== Glycine max LOC100527731 (Bet v I/Major latex protein domain-containing protein) [C6T588] ==

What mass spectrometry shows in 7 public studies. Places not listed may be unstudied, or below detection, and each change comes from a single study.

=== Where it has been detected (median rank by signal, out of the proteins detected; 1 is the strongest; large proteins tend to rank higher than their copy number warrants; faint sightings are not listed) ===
- alternative protein food — no. 54 of 4300 (1 study)
- tofu — no. 49 of 1300 (1 study)
- seed — no. 68 of 1800 (2 studies, 49 to 87)
- miso (microbial community with Glycine max) — no. 68 of 1200 (1 study)
- tempeh (microbial community with Glycine max) — no. 81 of 1100 (1 study)
- radicle — no. 160 of 3100 (1 study)
- root — no. 610 of 5500 (1 study)

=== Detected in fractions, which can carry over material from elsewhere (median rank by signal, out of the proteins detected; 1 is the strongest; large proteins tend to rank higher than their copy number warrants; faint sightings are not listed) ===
- seed, protein isolate — no. 32 of 220 (1 study)

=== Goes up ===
- roots including hypocotyl of 4-day-old soybean seedlings, cultivar Enrei | flooding (2 days) vs non-flooded, in wild type | 1.6× (n=3)